## Glutathione peroxidase (B6V3B5) in Ixodes ricinus

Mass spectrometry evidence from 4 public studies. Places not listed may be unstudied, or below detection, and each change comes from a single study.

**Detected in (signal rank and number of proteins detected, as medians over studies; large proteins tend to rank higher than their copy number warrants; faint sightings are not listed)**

- midgut; #90 of 620 (4 studies, 58 to 96)

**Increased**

- midgut of Ixodes ricinus nymphs; two days of feeding vs unfed: 2.7-fold (n=3)
- midgut of Ixodes ricinus nymphs; fully fed vs unfed: 4.8-fold (n=3)
- midgut of adult female Ixodes ricinus ticks; 3 days of feeding vs unfed: 2.1-fold (n=3)
- midgut of adult female Ixodes ricinus ticks; 5 days of feeding vs unfed: 2.1-fold (n=3)